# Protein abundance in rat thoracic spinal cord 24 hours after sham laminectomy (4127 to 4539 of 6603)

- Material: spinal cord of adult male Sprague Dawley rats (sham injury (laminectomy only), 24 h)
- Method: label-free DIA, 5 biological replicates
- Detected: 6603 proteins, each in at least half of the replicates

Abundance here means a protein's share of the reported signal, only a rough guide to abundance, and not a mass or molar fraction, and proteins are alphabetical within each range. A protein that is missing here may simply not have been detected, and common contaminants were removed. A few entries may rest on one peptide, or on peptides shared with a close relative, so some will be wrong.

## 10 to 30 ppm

| Gene | Name |
| --- | --- |
| A1m | Alpha-1-macroglobulin |
| Aatk | non-specific serine/threonine protein kinase |
| Abcb10 | ATP-binding cassette sub-family B member 10, mitochondrial |
| Abhd1 | Protein ABHD1 |
| Acss1 | Acetyl-coenzyme A synthetase |
| Actl6a | Actin-like protein 6A |
| Adi1 | Acireductone dioxygenase |
| Afdn | Afadin |
| Akap7 | A-kinase anchor protein 7 isoforms delta and gamma |
| Alg1 | Chitobiosyldiphosphodolichol beta-mannosyltransferase |
| Alg9 | Mannosyltransferase |
| Ankh | Mineralization regulator ANKH |
| Ankrd13a | Ankyrin repeat domain 13a |
| Ankrd46 | Ankyrin repeat domain-containing protein 46 |
| Anp32e | Acidic leucine-rich nuclear phosphoprotein 32 family member E |
| Apba2 | Amyloid-beta A4 precursor protein-binding family A member 2 |
| Apc2 | Adenomatous polyposis coli protein 2 |
| Apoa1 | Apolipoprotein A-I |
| Arf3/Arf1 | ADP-ribosylation factor 3 |
| Arhgap27 | Rho GTPase-activating protein 27 |
| Arih1 | E3 ubiquitin-protein ligase ARIH1 |
| Arih2 | E3 ubiquitin-protein ligase ARIH2 |
| Arpp19 | cAMP-regulated phosphoprotein 19 |
| Asah2 | Neutral ceramidase |
| Atp6v1g1 | V-type proton ATPase subunit G |
| Bbs7 | Bardet-Biedl syndrome 7 protein homolog |
| Bfar | Bifunctional apoptosis regulator |
| Bloc1s1 | Biogenesis of lysosome-related organelles complex 1 subunit 1 |
| Bspry | B box and SPRY domain-containing protein |
| Btbd8 | BTB/POZ domain-containing protein 8 |
| C10h17orf75 | Similar to human chromosome 17 open reading frame 75 |
| C1qtnf5 | Complement C1q tumor necrosis factor-related protein 5 |
| Cacnb1 | Voltage-dependent L-type calcium channel subunit beta-1 |
| Cacng2 | Voltage-dependent calcium channel gamma-2 subunit |
| Camkk2 | Calcium/calmodulin-dependent protein kinase kinase 2 |
| Camsap3 | Calmodulin regulated spectrin-associated protein family, member 3 |
| Capn7 | Calpain-7 |
| Carm1 | Histone-arginine methyltransferase CARM1 |
| Ccdc115 | Coiled-coil domain-containing protein 115 |
| Ccdc91 | Coiled-coil domain-containing protein 91 |
| Ccm2 | CCM2 scaffold protein |
| Cdc42ep2 | Cdc42 effector protein 2 |
| Celf2 | CUGBP Elav-like family member 2 |
| Cers1 | Ceramide synthase 1 |
| Cetn2 | Centrin 2 |
| Chd4 | Chromodomain-helicase-DNA-binding protein 4 |
| Chmp7 | Charged multivesicular body protein 7 |
| Chn1 | N-chimaerin |
| Chst2 | Sulfotransferase |
| Ciao1 | Probable cytosolic iron-sulfur protein assembly protein CIAO1 |
| Clcn7 | H(+)/Cl(-) exchange transporter 7 |
| Cldnd1 | Claudin domain-containing protein 1 |
| Clpx | ATP-dependent clpX-like chaperone, mitochondrial |
| Clstn3 | Calsyntenin-3 |
| Cmc2 | COX assembly mitochondrial protein |
| Cnn2 | Calponin |
| Cog3 | Conserved oligomeric Golgi complex subunit 3 |
| Commd9 | COMM domain containing 9 |
| Coq10b | Coenzyme Q-binding protein COQ10 homolog B, mitochondrial |
| Coq8a | Atypical kinase COQ8A, mitochondrial |
| Coro2a | Coronin |
| Cox11 | Cytochrome c oxidase assembly protein COX11, mitochondrial |
| Cpsf2 | Cleavage and polyadenylation specificity factor subunit 2 |
| Cpsf6 | Cleavage and polyadenylation specificity factor subunit 6 |
| Crp | C-reactive protein |
| Cth | Cystathionine gamma-lyase |
| Ctif | CBP80/20-dependent translation initiation factor |
| Ctnnal1 | Alpha-catulin |
| Cyld | Ubiquitin carboxyl-terminal hydrolase CYLD |
| Cyp2d4 | Cytochrome P450 2D4 |
| Dgka | Diacylglycerol kinase alpha |
| Dgki | Diacylglycerol kinase iota |
| Dhps | Deoxyhypusine synthase |
| Dmac1 | Distal membrane arm assembly component 1 |
| Dmxl1 | DmX-like protein 1 |
| Dnajc19 | Mitochondrial import inner membrane translocase subunit TIM14 |
| Doc2a | Double C2-like domain-containing protein alpha |
| Dpy30 | Protein dpy-30 homolog |
| Dut | Deoxyuridine 5'-triphosphate nucleotidohydrolase |
| Eef1akmt1 | EEF1A lysine methyltransferase 1 |
| Efemp2 | EGF-containing fibulin-like extracellular matrix protein 2 |
| Egln1 | Egl nine homolog 1 |
| Ehhadh | Peroxisomal bifunctional enzyme |
| Eif1ax | Eukaryotic translation initiation factor 4C |
| Eif2b1 | Translation initiation factor eIF2B subunit alpha |
| Eif2b2 | Translation initiation factor eIF2B subunit beta |
| Emilin2 | EMILIN-2 |
| ENSRNOG00000070269 | Proteasome subunit beta type-3 |
| Epb41 | Protein 4.1 |
| Epha4 | receptor protein-tyrosine kinase |
| Erh | Enhancer of rudimentary homolog |
| Eri3 | ERI1 exoribonuclease 3 |
| F13a1 | Coagulation factor XIII A chain |
| Fads6 | Fatty acid desaturase 6 |
| Faim2 | Protein lifeguard 2 |
| Fam241b | Family with sequence similarity 241 member B |
| Fam98c | Family with sequence similarity 98, member C |
| Fbxl20 | F-box/LRR-repeat protein 20 |
| Fbxo3 | F-box only protein 3 |
| Fdx1 | Adrenodoxin, mitochondrial |
| Fgb | Fibrinogen beta chain |
| Fgg | Fibrinogen gamma chain |
| Fgl2 | Fibrinogen-like 2 |
| Fmo3 | Flavin-containing monooxygenase 3 |
| Fnbp1l | Formin-binding protein 1-like |
| Fndc3a | Fibronectin type-III domain-containing protein 3A |
| Fv1 | Friend virus susceptibility 1 |
| G6pc3 | Glucose-6-phosphatase 3 |
| Galnt1 | Polypeptide N-acetylgalactosaminyltransferase 1 |
| Gas2l1 | Growth arrest-specific 2 like 1 |
| Gc | Vitamin D-binding protein |
| Get1 | Guided entry of tail-anchored proteins factor 1 |
| Gga1 | Golgi associated, gamma adaptin ear containing, ARF binding protein 1 |
| Glrx2 | Glutaredoxin-2, mitochondrial |
| Gns | N-acetylglucosamine-6-sulfatase |
| Golga5 | Golgin subfamily A member 5 |
| Golph3 | Golgi phosphoprotein 3 |
| Gopc | Golgi-associated PDZ and coiled-coil motif-containing protein |
| Gpx7 | Glutathione peroxidase |
| Gria3 | Glutamate receptor 3 |
| Grid2 | Glutamate receptor ionotropic, delta-2 |
| Grin1 | Glutamate receptor ionotropic, NMDA 1 |
| Grm3 | Metabotropic glutamate receptor 3 |
| Grm7 | Metabotropic glutamate receptor 7 |
| Gspt2 | G1 to S phase transition 2 |
| Gstt1 | Glutathione S-transferase theta-1 |
| Gtpbp1 | GTP-binding protein 1 |
| Guf1 | GTP binding elongation factor GUF1 |
| Hax1 | HCLS1-associated protein X-1 |
| Herc2 | E3 ubiquitin-protein ligase HERC2 |
| Herc3 | HECT and RLD domain containing E3 ubiquitin protein ligase 3 |
| Hmgb2 | High mobility group protein B2 |
| Hmgcl | Hydroxymethylglutaryl-CoA lyase, mitochondrial |
| Homer1 | Homer protein homolog 1 |
| Hsbp1 | Heat shock factor-binding protein 1 |
| Hsd17b8 | (3R)-3-hydroxyacyl-CoA dehydrogenase |
| Hspa14 | Heat shock 70 kDa protein 14 |
| Hspbp1 | Hsp70-binding protein 1 |
| Hyi | Putative hydroxypyruvate isomerase |
| Icmt | Protein-S-isoprenylcysteine O-methyltransferase |
| Ift22 | Intraflagellar transport protein 22 homolog |
| Igsf1 | Immunoglobulin superfamily member 1 |
| Igtp | Interferon gamma induced GTPase |
| Impdh1 | Inosine-5'-monophosphate dehydrogenase 1 |
| Ip6k1 | Inositol hexakisphosphate kinase 1 |
| Ipo13 | Importin-13 |
| Isca1 | Iron-sulfur cluster assembly 1 homolog, mitochondrial |
| Itpr3 | Inositol 1,4,5-trisphosphate-gated calcium channel ITPR3 |
| Itsn2 | Intersectin 2 |
| Kank1 | KN motif and ankyrin repeat domains 1 |
| Kcna6 | Potassium voltage-gated channel subfamily A member 6 |
| Kcnd2 | A-type voltage-gated potassium channel KCND2 |
| Kctd8 | Potassium channel tetramerization domain containing 8 |
| Khk | Ketohexokinase |
| KIAA0319l | KIAA0319 like |
| Krtcap2 | Dolichyl-diphosphooligosaccharide--protein glycosyltransferase subunit KCP2 |
| Lama1 | Basement membrane-specific heparan sulfate proteoglycan core protein |
| Lama5 | Laminin subunit alpha-5 |
| Larp6 | La ribonucleoprotein 6, translational regulator |
| Lbr | Delta(14)-sterol reductase LBR |
| Letmd1 | LETM1 domain containing 1 |
| Lgi4 | Leucine-rich repeat LGI family, member 4 |
| Lima1 | LIM domain and actin-binding protein 1 |
| Lin7b | Protein lin-7 homolog B |
| Lonp2 | Lon protease homolog 2, peroxisomal |
| Lrig1 | Leucine-rich repeats and immunoglobulin-like domains 1 |
| Lsm12 | LSM12 homolog |
| Lsm6 | U6 snRNA-associated Sm-like protein LSm6 |
| Lyrm7 | Complex III assembly factor LYRM7 |
| Lyrm9 | LYR motif-containing protein 9 |
| Macrod2 | Mono-ADP ribosylhydrolase 2 |
| Maged1 | Melanoma-associated antigen D1 |
| Magi1 | Membrane-associated guanylate kinase, WW and PDZ domain-containing protein 1 |
| Man2a2 | Alpha-mannosidase |
| Map3k20 | Mitogen-activated protein kinase kinase kinase 20 |
| Mars2 | Methionine--tRNA ligase, mitochondrial |
| Mcat | Malonyl-CoA-acyl carrier protein transacylase, mitochondrial |
| Mcrip1 | Mapk-regulated corepressor-interacting protein 1 |
| Megf8 | Multiple epidermal growth factor-like domains protein 8 |
| Mia2 | Melanoma inhibitory activity protein 2 |
| Miga2 | Mitoguardin 2 |
| Mindy1 | Ubiquitin carboxyl-terminal hydrolase MINDY-1 |
| Mmaa | Metabolism of cobalamin associated A |
| Mob1a | MOB kinase activator 1A |
| Mrpl11 | Large ribosomal subunit protein uL11m |
| Mrpl13 | Large ribosomal subunit protein uL13m |
| Mrpl14 | Large ribosomal subunit protein uL14m |
| Mrpl15 | Large ribosomal subunit protein uL15m |
| Mrpl2 | Large ribosomal subunit protein uL2m |
| Mrpl24 | Large ribosomal subunit protein uL24m |
| Mrpl3 | Large ribosomal subunit protein uL3m |
| Mrpl37 | Large ribosomal subunit protein mL37 |
| Mrpl40 | Large ribosomal subunit protein mL40 |
| Mrpl44 | Large ribosomal subunit protein mL44 |
| Mrpl47 | Large ribosomal subunit protein uL29m |
| Mrpl48 | Large ribosomal subunit protein mL48 |
| Mrps31 | Small ribosomal subunit protein mS31 |
| Mrps35 | Mitochondrial ribosomal protein S35 |
| Mrps9 | Small ribosomal subunit protein uS9m |
| Mt2 | Metallothionein-2 |
| Mtfp1 | Mitochondrial fission process protein 1 |
| Mtif2 | Translation initiation factor IF-2, mitochondrial |
| Mtss2 | MTSS I-BAR domain containing 2 |
| Mx2 | Interferon-induced GTP-binding protein Mx2 |
| Mybbp1a | Myb-binding protein 1A |
| Mycbp | Myc binding protein |
| Myh13 | Myosin heavy chain 13 |
| Myh7 | Myosin-7 |
| Myl11 | Myosin regulatory light chain 11 |
| Naaa | N-acylethanolamine-hydrolyzing acid amidase |
| Napepld | N-acyl-phosphatidylethanolamine-hydrolyzing phospholipase D |
| Naprt | Nicotinate phosphoribosyltransferase |
| Nars2 | Asparaginyl-tRNA synthetase |
| Nat8f1 | N-acetyltransferase 8F1 |
| Nck2 | Cytoplasmic protein |
| Nek9 | Serine/threonine-protein kinase Nek9 |
| Nexn | Nexilin |
| Nhlrc3 | NHL repeat-containing protein 3 |
| Nipal4 | NIPA-like domain containing 4 |
| Nkiras2 | NF-kappa-B inhibitor-interacting Ras-like protein 2 |
| Nmnat1 | Nicotinamide-nucleotide adenylyltransferase |
| Nmnat3 | Nicotinamide-nucleotide adenylyltransferase |
| Nol3 | Nucleolar protein 3 |
| Nrdc | Nardilysin |
| Nrn1 | Neuritin |
| Ntrk3 | NT-3 growth factor receptor |
| Nucb2 | Nucleobindin-2 |
| Nucks1 | Nuclear ubiquitous casein and cyclin-dependent kinase substrate 1 |
| Nudt14 | Uridine diphosphate glucose pyrophosphatase NUDT14 |
| Nudt16 | U8 snoRNA-decapping enzyme |
| Nup107 | Nuclear pore complex protein Nup107 |
| Nup43 | LOC683983 protein |
| Nup88 | Nuclear pore complex protein Nup88 |
| Olfml1 | Olfactomedin-like protein 1 |
| Orm1 | Alpha-1-acid glycoprotein |
| Osbp2 | Oxysterol-binding protein |
| Osbpl11 | Oxysterol-binding protein |
| Osbpl9 | Oxysterol-binding protein |
| Ostm1 | Osteoclastogenesis associated transmembrane protein 1 |
| Pabpn1 | Polyadenylate-binding protein 2 |
| Palm3 | Paralemmin 3 |
| Parp9 | Poly (ADP-ribose) polymerase family, member 9 |
| Pcolce | Procollagen C-endopeptidase enhancer 1 |
| Pdcd2l | Programmed cell death 2-like |
| Pdcl | Phosducin-like protein |
| Pde1a | Phosphodiesterase |
| Pdxkl1 | Pyridoxal kinase |
| Pex1 | Peroxisomal ATPase PEX1 |
| Pex3 | Peroxisomal biogenesis factor 3 |
| Pggt1b | Geranylgeranyl transferase type-1 subunit beta |
| Phactr1 | Phosphatase and actin regulator 1 |
| Phkg1 | Phosphorylase b kinase gamma catalytic chain, skeletal muscle/heart isoform |
| Phykpl | 5-phosphohydroxy-L-lysine phospho-lyase |
| Pick1 | PRKCA-binding protein |
| Pitpnm3 | Membrane-associated phosphatidylinositol transfer protein 3 |
| Pkn1 | Serine/threonine-protein kinase N1 |
| Plch2 | Phosphoinositide phospholipase C |
| Plekha6 | Pleckstrin homology domain containing A6 |
| Plxdc2 | Plexin domain containing 2 |
| Plxnb3 | Plexin-B3 |
| Pmch | Pro-MCH |
| Podxl | Podocalyxin |
| Poglut3 | Protein O-glucosyltransferase 3 |
| Ppfia1 | PTPRF interacting protein alpha 1 |
| Ppil3 | Peptidyl-prolyl cis-trans isomerase-like 3 |
| Ppm1g | Protein phosphatase 1G |
| Ppp1r11 | E3 ubiquitin-protein ligase PPP1R11 |
| Ppp1r16b | Protein phosphatase 1 regulatory inhibitor subunit 16B |
| Ppp1r21 | Protein phosphatase 1 regulatory subunit 21 |
| Ppp1r3f | Protein phosphatase 1, regulatory subunit 3F |
| Ppp2r1b | Serine/threonine-protein phosphatase 2A 65 kDa regulatory subunit A beta isoform |
| Ppp4r4 | Serine/threonine-protein phosphatase 4 regulatory subunit 4 |
| Ppp6r2 | Protein phosphatase 6, regulatory subunit 2 |
| Prpf31 | U4/U6 small nuclear ribonucleoprotein Prp31 |
| Prpf6 | Pre-mRNA-processing factor 6 |
| Prrc1 | Protein PRRC1 |
| Prune2 | Protein prune homolog 2 |
| Psmb8 | Proteasome subunit beta type-8 |
| Ptar1 | Protein prenyltransferase alpha subunit repeat containing 1 |
| Ptbp3 | Polypyrimidine tract-binding protein 3 |
| Ptn | Pleiotrophin |
| Rab28 | Ras-related protein Rab-28 |
| Rab31 | Ras-related protein Rab-31 |
| Rab9a | Ras-related protein Rab-9A |
| Rabgap1l | Rab GTPase-activating protein 1-like |
| Ramp1 | Receptor activity-modifying protein 1 |
| Ranbp10 | RAN binding protein 10 |
| Ranbp9 | RAN binding protein 9 |
| Rapgef4 | Rap guanine nucleotide exchange factor 4 |
| Rasal2 | RAS protein activator like 2 |
| Rasip1 | Ras-interacting protein 1 |
| Rbfox1 | RNA binding protein fox-1 homolog 1 |
| Rbks | Ribokinase |
| Rbm25 | RNA-binding protein 25 |
| Rbx1 | E3 ubiquitin-protein ligase RBX1 |
| Rdh16 | Retinol dehydrogenase 16 |
| Reln | Reelin |
| Retreg1 | Reticulophagy regulator 1 |
| Rgs10 | Regulator of G-protein signaling 10 |
| Ripor1 | Rho family-interacting cell polarization regulator 1 |
| Rnf114 | E3 ubiquitin-protein ligase RNF114 |
| Rnf213 | E3 ubiquitin-protein ligase RNF213 |
| Rp2 | Protein XRP2 |
| Rpa2 | Replication protein A 32 kDa subunit |
| Rtkn | Rhotekin |
| Rtn2 | Reticulon-2 |
| Rundc3a | RUN domain-containing protein 3A |
| Rwdd1 | RWD domain-containing protein 1 |
| S100a1 | Protein S100-A1 |
| S100a11 | Protein S100-A11 |
| Samd9l | Sterile alpha motif domain-containing protein 9-like |
| Sash1 | SAM and SH3 domain-containing protein 1 |
| Sat2 | Spermidine/spermine N1-acetyltransferase family member 2 |
| Sbspon | Somatomedin B and thrombospondin, type 1 domain containing |
| Sc5d | Lathosterol oxidase |
| Scn8a | Sodium channel protein type 8 subunit alpha |
| Sdc4 | Syndecan-4 |
| Sec14l1 | SEC14-like protein 1 |
| Selenof | Selenoprotein F |
| Selenoo | Selenoprotein O |
| Serpina3k | Serine protease inhibitor A3K |
| Sf3a1 | Splicing factor 3A subunit 1 |
| Sf3b6 | Splicing factor 3B subunit 6 |
| Sgsm3 | Small G protein signaling modulator 3 |
| Shank1 | SH3 and multiple ankyrin repeat domains protein 1 |
| Shoc2 | Leucine-rich repeat protein SHOC-2 |
| Siae | Sialate O-acetylesterase |
| Slc20a1 | Sodium-dependent phosphate transporter 1 |
| Slc25a15 | Mitochondrial ornithine transporter 1 |
| Slc25a44 | Solute carrier family 25 member 44 |
| Slc35e1 | Solute carrier family 35 member E1 |
| Slc35f6 | Solute carrier family 35 member F6 |
| Slc4a3 | Anion exchange protein 3 |
| Slc5a6 | Sodium-dependent multivitamin transporter |
| Smarcd1 | SWI/SNF related, matrix associated, actin dependent regulator of chromatin, subfamily d, member 1 |
| Smim12 | Small integral membrane protein 12 |
| Smpd3 | Sphingomyelin phosphodiesterase 3 |
| Smyd5 | Protein-lysine N-trimethyltransferase SMYD5 |
| Snap47 | Synaptosomal-associated protein 47 |
| Snrpf | Small nuclear ribonucleoprotein F |
| Snrpg | Small nuclear ribonucleoprotein G |
| Sorbs3 | Vinexin |
| Spock2 | Testican-2 |
| Srr | Serine racemase |
| Srrm2 | Serine/arginine repetitive matrix 2 |
| Srrt | Serrate RNA effector molecule homolog |
| Srxn1 | Sulfiredoxin-1 |
| Ssr2 | Translocon-associated protein subunit beta |
| Ssrp1 | FACT complex subunit SSRP1 |
| Stau1 | Double-stranded RNA-binding protein Staufen homolog 1 |
| Stom | Stomatin |
| Stum | Stum, mechanosensory transduction mediator homolog |
| Sumo1 | Small ubiquitin-related modifier 1 |
| Supt5h | Transcription elongation factor SPT5 |
| Synrg | Synergin gamma |
| Syt7 | Synaptotagmin-7 |
| Tap1 | Antigen peptide transporter 1 |
| Tapt1 | Transmembrane anterior posterior transformation 1 |
| Tbc1d1 | TBC1 domain family member 1 |
| Tbc1d22a | TBC1 domain family, member 22a |
| Tbc1d23 | TBC1 domain family member 23 |
| Tbc1d4 | TBC1 domain family member 4 |
| Tenm3 | Teneurin-3 |
| Tes | Testin |
| Timm10b | Mitochondrial import inner membrane translocase subunit Tim10 B |
| Tinagl1 | Tubulointerstitial nephritis antigen-like |
| Tmcc1 | Transmembrane and coiled-coil domain family 1 |
| Tmcc2 | Transmembrane and coiled-coil domain family 2 |
| Tmcc3 | Transmembrane and coiled-coil domain family 3 |
| Tmem120a | Transmembrane protein 120A |
| Tmem168 | Transmembrane protein 168 |
| Tmem258b | Dolichyl-diphosphooligosaccharide-protein glycosyltransferase subunit TMEM258 |
| Tmem9b | TMEM9 domain family, member B |
| Tomm40l | Mitochondrial import receptor subunit TOM40B |
| Tp53i11 | Tumor protein p53-inducible protein 11 |
| Tpm2 | Tropomyosin beta chain |
| Tra2a | Transformer-2 protein homolog alpha |
| Tradd | Tumor necrosis factor receptor type 1-associated DEATH domain protein |
| Trappc2b | Trafficking protein particle complex subunit 2B |
| Trim9 | E3 ubiquitin-protein ligase TRIM9 |
| Trmt1 | tRNA (guanine(26)-N(2))-dimethyltransferase |
| Trmt10c | tRNA methyltransferase 10 homolog C |
| Tsr2 | Pre-rRNA-processing protein TSR2 homolog |
| Ttc19 | Tetratricopeptide repeat protein 19, mitochondrial |
| Ttc3 | E3 ubiquitin-protein ligase TTC3 |
| Tubgcp6 | Gamma-tubulin complex component 6 |
| Tusc3 | Tumor suppressor candidate 3 |
| Ube2e2 | E2 ubiquitin-conjugating enzyme |
| Ube2g1 | Ubiquitin-conjugating enzyme E2 G1 |
| Ube3b | Ubiquitin-protein ligase E3B |
| Unc5b | Netrin receptor UNC5B |
| Unc5c | Netrin receptor UNC5C |
| Usp19 | Ubiquitin carboxyl-terminal hydrolase 19 |
| Usp33 | Ubiquitin carboxyl-terminal hydrolase |
| Usp39 | Ubiquitin carboxyl-terminal hydrolase 39 |
| Usp4 | Ubiquitin carboxyl-terminal hydrolase 4 |
| Usp40 | Ubiquitin carboxyl-terminal hydrolase 40 |
| Usp47 | Ubiquitin carboxyl-terminal hydrolase 47 |
| Vps26c | Vacuolar protein sorting-associated protein 26C |
| Vwa1 | von Willebrand factor A domain-containing protein 1 |
| Vwa5al1 | von Willebrand factor A domain-containing protein 5A |
| Wars2 | Tryptophan--tRNA ligase, mitochondrial |
| Wasf1 | Actin-binding protein WASF1 |
| Washc3 | WASH complex subunit 3 |
| Wdr26 | WD repeat-containing protein 26 |
| Wtap | Pre-mRNA-splicing regulator WTAP |
| Xab2 | Pre-mRNA-splicing factor SYF1 |
| Xpot | Exportin-T |
| Yif1b | Protein YIF1B |
| Yipf5 | Protein YIPF5 |
| Zdhhc20 | Palmitoyltransferase |
| Zfyve19 | Abscission/NoCut checkpoint regulator |
| Zng1 | Zinc-regulated GTPase metalloprotein activator 1 |